Title: Mus musculus Arf-GAP with Rho-GAP domain, ANK repeat and PH domain-containing protein 2 (Arap2)

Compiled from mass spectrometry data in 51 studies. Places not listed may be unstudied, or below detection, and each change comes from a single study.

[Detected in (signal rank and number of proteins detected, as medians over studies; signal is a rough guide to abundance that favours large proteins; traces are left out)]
  cortical GFP-negative cells; no. 680 of 3900 (2 studies, 120 to 1200)
  pericytes; no. 1200 of 5000 (1 study)
  peritoneal mast cells; no. 1400 of 4700 (1 study)
  alveolar macrophages; no. 1900 of 4000 (1 study)
  peritoneal exudate cells; no. 2100 of 4700 (1 study)
  colon epithelial cells; no. 3100 of 7700 (1 study)
  glomeruli; no. 3500 of 9700 (1 study)
  cerebral cortex; no. 3000 of 6600 (3 studies, 1900 to 3600)
  round spermatids; no. 3200 of 7000 (1 study)
  striatum; no. 3900 of 8300 (2 studies, 2600 to 5100)
  brain; no. 3500 of 6900 (9 studies, middle half 2700 to 3800)
  prefrontal cortex; no. 3400 of 6200 (1 study)
  cerebellum; no. 3700 of 6900 (3 studies, 2200 to 4000)
  activated B cells; no. 4000 of 7800 (2 studies, 3900 to 4100)
  full-grown oocytes; no. 2900 of 4200 (1 study)
  splenic red pulp macrophages; no. 3900 of 6400 (1 study)
  Th2 cells; no. 4200 of 7200 (1 study)
  hippocampus; no. 4300 of 7000 (4 studies, 3500 to 4700)
  kidney glomerulus; no. 4800 of 8800 (1 study)
  podocytes; no. 4500 of 7400 (1 study)
  hypothalamus; no. 4100 of 6300 (1 study)
  Th17 cells; no. 4100 of 6000 (1 study)
  kidney; no. 5500 of 11000 (1 study)
  CD8+ T cells; no. 4400 of 6800 (3 studies, 3700 to 4600)
  distal colon; no. 4200 of 6000 (1 study)
  lymph node T cells; no. 4500 of 7000 (1 study)
  liver; no. 5700 of 11000 (1 study)
  MutuDC cells; no. 4500 of 6400 (1 study)
  thalamus; no. 5500 of 8800 (1 study)
  lung; no. 5200 of 7400 (2 studies, 4000 to 6300)

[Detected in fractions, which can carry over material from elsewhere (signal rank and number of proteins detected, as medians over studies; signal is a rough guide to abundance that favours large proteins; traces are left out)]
  bone marrow, membranes; no. 2000 of 8900 (1 study)

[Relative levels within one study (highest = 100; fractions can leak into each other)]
  brain 100, kidney 45, liver 41

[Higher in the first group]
  primary B cells from mouse lymph nodes, activated in culture; LPS + IL-4 stimulation vs naive: 13× (n=3)
  primary B cells from mouse lymph nodes, activated in culture; rapamycin vs no rapamycin, both with anti-IgM + anti-CD40 + IL-4: 2.7× (n=3)
  primary B cells from mouse lymph nodes; activated vs naive: 2.3× (n=3)
  CD19+ B cells sorted from lymph nodes of adult C57BL/6 mice; LPS and IL-4 (24 h) vs naive: 4.5× (n=3)
  brown adipose tissue of adult mice; germline Ucp1 knockout vs wild type: 1.5× (n=8)
  sorted male germ cells from mouse testis; round spermatids vs late diplotene spermatocytes: 310× (n=3)
  sorted male germ cells from mouse testis; early diplotene vs late pachytene spermatocytes: 480× (n=3)
  in vitro polarised CD4+ T cells from spleen and lymph nodes of mice; pathogenic Th2 (TSLP + anti-GITR) vs classical Th2 polarisation, in HDAC1 knockout cells: 2× (n=4)

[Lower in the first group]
  B cells purified from lymph nodes of adult C57BL/6 mice; anti-IgM (40 h) vs naive: 2.7× (n=3)
  B cells purified from lymph nodes of adult C57BL/6 mice; anti-IgM + anti-CD40 (40 h) vs naive: 4.9× (n=3)
  B cells purified from lymph nodes of adult C57BL/6 mice; anti-IgM + anti-CD40 + IL-4 (40 h) vs naive: 3.8× (n=3)
  B cells purified from lymph nodes of adult C57BL/6 mice; anti-IgM + IL-4 (40 h) vs naive: 2.6× (n=3)
  cytoplasmic fraction of bone marrow cells from INR leukemic mice co-cultured with bone marrow endothelial cells; Compound 27 Elovl1 inhibitor (5 days) vs vehicle: 1.8× (n=3)
  membrane fraction of bone marrow cells from INR leukemic mice co-cultured with bone marrow endothelial cells; Compound 27 Elovl1 inhibitor (7 days) vs vehicle: 1.5× (n=3)
  primary CD4+ T cells from mice transduced with a Foxk1 vector vs primary CD4+ T cells from mice transduced with an empty vector; FOXK1 overexpression vs empty vector, both activated with CD3/CD28 for 24 h: 1.7× (n=4)
  oocyte-like cells (mini-oocytes) induced in culture from mouse embryonic stem cells vs fully grown oocytes collected from ovaries of mice; 4F mini-oocytes (day 21) vs in vivo fully grown oocytes: 11× (n=3)
  oocyte-like cells (mini-oocytes) induced in culture from mouse embryonic stem cells vs fully grown oocytes collected from ovaries of mice; 8F mini-oocytes (day 21) vs in vivo fully grown oocytes: 6.5× (n=3)

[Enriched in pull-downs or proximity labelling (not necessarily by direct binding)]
  anti-FLAG pull-downs from cultured mouse primary neurons; FLAG-Egr1-uORF pull-down vs NIF control pull-down, without cLTP: 5.3× (n=3)
  streptavidin pull-downs from somatosensory cortex of Tlx3-Cre mice (layer 5 IT neurons); PSD-targeted TurboID vs no TurboID: quantified only in Tlx3 PSD (n=2)

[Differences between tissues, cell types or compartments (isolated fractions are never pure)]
  Mus musculus; kidney vs brain: 2.3× lower (n=2)
  Mus musculus; liver vs brain: 2.5× lower (n=2)

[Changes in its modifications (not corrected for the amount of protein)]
  Y187 phosphotyrosine (Q8BZ05): mouse NMuMG mammary epithelial cells stably expressing the indicated construct; Fgfr2 lacking exon 18 vs full-length Fgfr2: 2.6× higher (n=3)